## Map7, Ensconsin in Mus musculus [O88735]

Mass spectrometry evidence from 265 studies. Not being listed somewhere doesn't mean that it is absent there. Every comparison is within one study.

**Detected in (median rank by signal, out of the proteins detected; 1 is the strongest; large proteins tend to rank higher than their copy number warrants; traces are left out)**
• colon epithelium (Mus musculus with Citrobacter rodentium): no. 1100 of 6300 (1 study)
• Paneth cells (Mus musculus with Salmonella enterica): no. 970 of 4600 (1 study)
• Paneth cells: no. 1100 of 4600 (1 study)
• distal colon: no. 1300 of 6000 (1 study)
• retina: no. 1100 of 3800 (14 studies, middle half 860 to 1300)
• intestine: no. 1500 of 7600 (3 studies, 1400 to 2000)
• proximal colon: no. 1500 of 5900 (1 study)
• dorsal root ganglion: no. 1800 of 7900 (3 studies, 1500 to 2600)
• ileum: no. 1700 of 6100 (1 study)
• hepatocytes: no. 1800 of 6600 (3 studies, 940 to 3800)
• neural retina: no. 1800 of 6200 (2 studies, 1400 to 2100)
• colon epithelial cells: no. 1800 of 6800 (3 studies, 1500 to 2900)
• pancreatic islets: no. 1900 of 7200 (4 studies, 1800 to 2100)
• intestinal crypts: no. 1400 of 3800 (2 studies, 590 to 2200)
• paw skin: no. 1900 of 6900 (2 studies, 1800 to 2100)
• testis: no. 1900 of 6600 (6 studies, 980 to 3000)
• kidney tubules: no. 1900 of 6100 (2 studies, 1600 to 2200)
• intestinal epithelial cells: no. 2100 of 7300 (1 study)
• sublingual gland: no. 1600 of 3900 (1 study)
• blastocyst: no. 1700 of 4400 (3 studies, 1700 to 2000)
• colonic mucus: no. 1000 of 1500 (1 study)
• colon (Mus musculus with Citrobacter rodentium): no. 1800 of 4700 (1 study)
• alveolar type 2 cells: no. 1700 of 3700 (1 study)
• pancreas: no. 2400 of 7400 (2 studies, 2300 to 2500)
• submandibular gland: no. 1800 of 3900 (1 study)
• induced regulatory T cells: no. 1800 of 3800 (1 study)
• fetal liver HSPCs: no. 1800 of 3800 (1 study)
• prefrontal cortex: no. 2400 of 6200 (3 studies, 1600 to 2400)
• large intestine: no. 2600 of 7300 (1 study)
• LM3 cells: no. 2300 of 5800 (1 study)
• cerebral cortex: no. 2500 of 6600 (9 studies, middle half 2300 to 3000)
• inhibitory forebrain neurons: no. 1900 of 3800 (1 study)
• brain: no. 2400 of 5900 (28 studies, middle half 2000 to 3100)
• dentate gyrus: no. 2200 of 4700 (1 study)
• colon: no. 2500 of 6100 (6 studies, 900 to 4400)
• kidney: no. 2500 of 5900 (15 studies, middle half 1900 to 3500)
• hippocampus: no. 2400 of 5300 (24 studies, middle half 1900 to 2900)
• intestinal organoids: no. 2500 of 5300 (2 studies, 2300 to 2600)
• morula: no. 2200 of 4300 (2 studies, 2200 to 2300)
• striatum: no. 2500 of 5400 (8 studies, middle half 2200 to 2900)
• liver: no. 2600 of 5900 (36 studies, middle half 2300 to 3000)
• round spermatids: no. 2700 of 6100 (2 studies, 2200 to 3200)
• soleus muscle: no. 2200 of 4200 (1 study)
• olfactory bulb: no. 2500 of 5200 (2 studies, 1200 to 3800)
• primary hepatocytes: no. 2500 of 4900 (2 studies, 1800 to 3200)
• spinal cord: no. 2600 of 5300 (2 studies, 2300 to 2900)
• small intestine epithelium: no. 2300 of 4200 (2 studies, 1900 to 2700)
• hypothalamus: no. 2900 of 6700 (4 studies, 2200 to 3500)
• thalamus: no. 3400 of 8800 (1 study)
• cecum: no. 2400 of 4200 (1 study)
• cortical GFP-negative cells: no. 2500 of 4700 (1 study)
• glomerulus: no. 3200 of 7400 (2 studies, 1900 to 4400)
• brain endothelial cells: no. 2800 of 5500 (3 studies, 2700 to 3300)
• lens: no. 2200 of 3200 (1 study)
• MIN6 cells: no. 3600 of 8300 (1 study)
• frontal cortex: no. 2900 of 5400 (2 studies, 2200 to 3600)
• Th2 cells: no. 3400 of 7200 (2 studies, 2600 to 4300)
• late 2-cell embryo: no. 2900 of 5200 (2 studies, 2700 to 3200)
• hepatoma cells: no. 3800 of 8600 (1 study)
• blood progenitor cells: no. 3700 of 8300 (1 study)
• embryonic stem cells: no. 2900 of 5000 (17 studies, middle half 2400 to 3300)
• CGR8 cells: no. 3200 of 6000 (1 study)
• forebrain: no. 3700 of 7600 (1 study)
• preMegE bone marrow progenitors: no. 2700 of 4200 (1 study)
• late 1-cell embryo: no. 3100 of 5200 (2 studies, 2800 to 3300)
• cortex: no. 3100 of 5400 (2 studies, 2700 to 3600)
• small cell lung cancer cells: no. 3200 of 5700 (1 study)
• pancreatic epithelial cells: no. 3100 of 5400 (1 study)
• cultured hippocampal neurons: no. 2900 of 4400 (1 study)
• epididymal white adipose tissue: no. 3200 of 5300 (2 studies, 2900 to 3400)
• pluripotent stem cells: no. 3700 of 7000 (1 study)
• gastruloids: no. 3100 of 5000 (1 study)
• astrocytes: no. 3500 of 6200 (1 study)
• small intestine: no. 3500 of 6000 (2 studies, 2500 to 4500)
• heart: no. 3200 of 4900 (5 studies, 390 to 3800)
• lung tumor: no. 3000 of 4400 (1 study)
• lung: no. 3500 of 6000 (10 studies, middle half 2600 to 4600)
• MII oocytes: no. 3300 of 5200 (2 studies)
• left ventricle: no. 3200 of 4900 (1 study)
• NIH-3T3 cells: no. 3400 of 5700 (1 study)
• right ventricle: no. 3300 of 5100 (1 study)
• stomach: no. 4100 of 7700 (3 studies, 3600 to 4300)
• heart left ventricle: no. 3400 of 5100 (1 study)
• midbrain: no. 3400 of 5100 (1 study)
• cortical neurons: no. 4400 of 8600 (1 study)
• hippocampal neurons: no. 4300 of 8000 (1 study)
• cerebellum: no. 4000 of 6600 (5 studies, 1900 to 4500)
• CD8+ T cells: no. 4300 of 7700 (3 studies, 4000 to 5300)
• left atrium: no. 3700 of 5500 (1 study)
• nucleus accumbens: no. 3700 of 5400 (1 study)
• mini-oocytes: no. 4000 of 6000 (1 study)
• primary neurons: no. 4900 of 9200 (1 study)
• spermatocytes: no. 4600 of 7000 (1 study)
• podocytes: no. 5100 of 7400 (1 study)
• hippocampal graft (Homo sapiens with Mus musculus): no. 5300 of 7600 (1 study)
• subcutaneous adipose tissue: no. 5800 of 8700 (1 study)
• thymus: no. 5500 of 8000 (1 study)
• visceral adipose tissue: no. 5900 of 8700 (1 study)
• kidney glomerulus: no. 6000 of 8800 (1 study)

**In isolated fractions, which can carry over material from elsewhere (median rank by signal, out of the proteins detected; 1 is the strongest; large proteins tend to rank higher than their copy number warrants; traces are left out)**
• retina photoreceptor segments, photoreceptor segments: no. 500 of 3000 (1 study)
• retina outer nuclear layer, outer nuclear layer: no. 710 of 3200 (1 study)
• kidney, nuclear extract: no. 1100 of 7200 (1 study)
• heart left ventricle, soluble fraction: no. 1600 of 5500 (1 study)
• cerebral cortex, cytosol: no. 2100 of 8200 (1 study)
• cerebral cortex, synaptoneurosomes: no. 2500 of 8600 (1 study)

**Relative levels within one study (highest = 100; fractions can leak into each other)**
• kidney 100, liver 62, brain 57
• blastocyst 100, morula 66, 8-cell embryo 40, late 2-cell embryo 31, down to late 1-cell embryo 28
• liver 100, large intestine 94, kidney 87, small intestine 78, down to gonadal adipose tissue 22
• paw skin 100, dorsal root ganglion 65, dorsal spinal cord 40, sciatic nerve 17
• septum 100, frontal cortex 87, olfactory bulb 82, striatum 77, down to cerebellum 50

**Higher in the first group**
• blastocysts from C57BL/6J female x PWK/PhJ male mice, cultured in vitro from 8-cell embryos vs full-grown oocytes of C57BL/6J female mice | blastocyst vs full-grown oocyte | 3.1× (n=2)
• brain of C57BL/6J mice | 4 weeks vs 1 week of age | 4× (n=9)
• mouse CD8 T cells activated and expanded in culture for 8 days | Dot1l knockout vs wild type | quantified only in Dot1l KO (n=4)
• lungs of adult mice with doxycycline-inducible Nedd4-2 deletion in lung epithelial cells and littermate controls | pirfenidone vs vehicle in Nedd4-2 conditional knockout mice | 2× (n=8)
• cultured primary mouse mast cells | IL-4 vs untreated | 2.3× (n=4)
• cultured primary mouse mast cells | IgE and IL-4 vs untreated | 2.1× (n=4)
• mouse oocytes and preimplantation embryos | morula vs 8-cell embryo | 1.5× (n=3)
• oocytes isolated from mouse ovaries | postnatal day 5 vs day 2 | 2.4× (n=6)
• sorted male germ cells from mouse testis | early pachytene vs zygotene spermatocytes | 1.5× (n=3)
• sorted male germ cells from mouse testis | early diplotene vs late pachytene spermatocytes | 1.6× (n=3)

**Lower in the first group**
• EpCAM+ colonic epithelial cells sorted from distal colon of C57BL/6 mice | wild-type C. rodentium-attached cells (6 dpi) vs uninfected | 1.9× (n=3)
• EpCAM+ colonic epithelial cells sorted from distal colon of C57BL/6 mice | CRM12 C. rodentium-attached cells (6 dpi) vs uninfected | 1.9× (n=3)
• mouse E14Tg2a embryonic stem cells | serum/LIF steady state vs 2iL ground state | 1.7× (n=3)
• mouse E14Tg2a embryonic stem cells | CHIR99021 only (PD0325901 withdrawn) for 1 day vs 2iL | 2.4× (n=3)
• mouse E14Tg2a embryonic stem cells | CHIR99021 only (PD0325901 withdrawn) for 3 days vs 2iL | 3.2× (n=3)
• mouse embryonic stem cell-derived gastruloids | 48 h vs 0 h | 3× (n=3)
• mouse embryonic stem cell-derived gastruloids | 72 h vs 0 h | 5.2× (n=3)
• mouse embryonic stem cell-derived gastruloids | 120 h vs 0 h | 5.5× (n=3)
• kidney of adult mice | unilateral ureteral obstruction vs sham operation | 2.5× (n=5)
• lungs of adult mice with doxycycline-inducible Nedd4-2 deletion in lung epithelial cells and littermate controls | Nedd4-2 conditional knockout vs control, both on vehicle food | 2.1× (n=8)
• lung of adult C57BL/6J mice | bleomycin (21 days) vs PBS, in wild type | 1.3× (n=3)
• cultured primary mouse mast cells | IgE and IL-33 vs untreated | 1.5× (n=4)
• oocytes isolated from mouse ovaries | postnatal day 15 vs day 10 | 2.1× (n=6)
• pancreatic islets of female mice | beta-cell Vps41 knockout vs floxed control | 1.8× (n=3)
• primary hepatocytes isolated from liver of adult male C57BL/6NTac mice and 2D-cultured vs liver of adult male C57BL/6NTac mice | 24 h 2D culture of primary hepatocytes vs whole liver | 2.6× (n=8)
• right ventricle of mice | Pkp2 conditional knockout vs control | 1.5× (n=5)
• striatum of mice | R6/2 vs non-carrier, both with astrocyte-targeted ZFP | 1.8× (n=3)

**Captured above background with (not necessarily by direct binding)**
• anti-PKA phospho-substrate (RRXS/T) pull-downs from wild-type mouse brain | PKA phospho-substrate antibody pull-down vs IgG control | quantified only in PKA substrate IP (n=4)
• pull-downs with anti-gephyrin or control binders from cortex and hippocampus lysates of adult C57BL/6J mice | anti-gephyrin DARPin-hFc 27G2 pull-down vs control DARPin E3_5-hFc pull-down | quantified only in DARPin 27G2 (n=3, technical repeats)
• streptavidin pull-downs from brainstem of adult mice | TH-Cre;Rosa26-TurboID biotinylated-protein pull-down vs wild-type without TurboID | 3.8× (n=3)
• streptavidin pull-downs from L3-L5 dorsal root ganglia of adult mice fed biotin water | Advillin-Cre TurboID vs Cre-negative control, both given biotin water | 6.5× (n=8)
• anti-FLAG pull-downs from nuclear lysates of mouse embryonic stem cells | Smarca5-FLAG pull-down vs untagged wild-type control pull-down | 3× (n=3)
• immunoprecipitates from liver nuclear extracts of mice | anti-PER2 immunoprecipitation vs IgG control, wild-type extract | quantified only in PER2 IP wild-type (n=2)
• immunoprecipitates from liver nuclear extracts of mice | anti-PER2 immunoprecipitation from wild-type vs Per1/2 knockout extract | 4× (n=2)
• GST pull-downs from nuclear extracts of livers of adult male C57BL/6N mice | GST-Zfp697 pull-down vs GST alone | quantified only in GST-Zfp697 (n=3)

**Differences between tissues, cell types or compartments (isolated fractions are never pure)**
• Mus musculus | cerebellum vs frontal cortex | 1.8× lower (n=8)
• Mus musculus | distal vs proximal colon epithelium | 1.8× lower (n=4)
• Mus musculus | dorsal spinal cord vs dorsal root ganglia | 1.6× lower (n=6)
• Mus musculus | kidney vs brain | 1.7× higher (n=2)
• Mus musculus nuclear extract | kidney vs liver, ZT4 | 2.7× higher (n=3)
• Mus musculus nuclear extract | kidney vs liver, ZT7 | 2× higher (n=3)
• Mus musculus | outer nuclear layer vs photoreceptor segments, in control mice | 1.7× lower (n=6)

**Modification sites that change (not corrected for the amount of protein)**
• S183 phosphorylation (O88735): mouse embryonic stem cells (E14TG2a) differentiated towards epiblast-like cells | 72 h of epiblast-like cell induction vs untreated | 2.1× lower (n=4)
• S183 phosphorylation (O88735): mouse embryonic stem cells grown in SILAC medium | etoposide (0.5 µM, 4 h) vs untreated | 2× higher (n=2)
• S183 phosphorylation (O88735): cultured hippocampal neurons from mouse embryos (DIV21) | high KCl (56 mM, 5 min) vs low KCl (5.6 mM, 5 min) | 2.1× lower (n=4)
• S202 phosphorylation (O88735): mouse embryonic stem cells grown in SILAC medium | etoposide (0.5 µM, 4 h) vs untreated | 1.6× higher (n=2)
• S209 phosphorylation (O88735): mouse embryonic stem cells (E14TG2a) differentiated towards epiblast-like cells | 30 min of epiblast-like cell induction vs untreated | 3.6× lower (n=4)
• S209 phosphorylation (O88735): mouse embryonic stem cells (E14TG2a) differentiated towards epiblast-like cells | 72 h of epiblast-like cell induction vs untreated | 7.3× lower (n=4)
• S209 phosphorylation (O88735): cultured hippocampal neurons from mouse embryos (DIV21) | high KCl (56 mM, 5 min) vs low KCl (5.6 mM, 5 min) | 1.5× lower (n=4)
• S219 phosphorylation (O88735): mouse embryonic stem cells grown in SILAC medium | etoposide (0.5 µM, 4 h) vs untreated | 7.5× lower (n=2)
• S219 phosphorylation (O88735): Erk1-knockout, Erk2-null mouse embryonic stem cells expressing analogue-sensitive Erk2 Q103A and inducible cRAF-ErT2 | 4OHT induction of cRAF-ErT2 (2 h) vs non-induced, both with DMSO | 1.4× higher (n=3)
• S254 phosphorylation (O88735): mouse embryonic stem cells grown in SILAC medium | etoposide (0.5 µM, 4 h) vs untreated | 2.6× lower (n=2)
• S316 phosphorylation (O88735): mouse embryonic stem cells (E14TG2a) differentiated towards epiblast-like cells | 72 h of epiblast-like cell induction vs untreated | 2.9× lower (n=4)
• S324 phosphorylation (O88735): cultured hippocampal neurons from mouse embryos (DIV21) | high KCl (56 mM, 5 min) vs low KCl (5.6 mM, 5 min) | 2.6× lower (n=4)
• T277 phosphorylation (O88735): mouse embryonic stem cells grown in SILAC medium | etoposide (0.5 µM, 4 h) vs untreated | 5.6× lower (n=2)
• T322 phosphorylation (UID132083): mouse IB10 embryonic stem cells | 0.1 Gy X-rays vs unirradiated, 24 h after irradiation | 1.7× higher (n=6)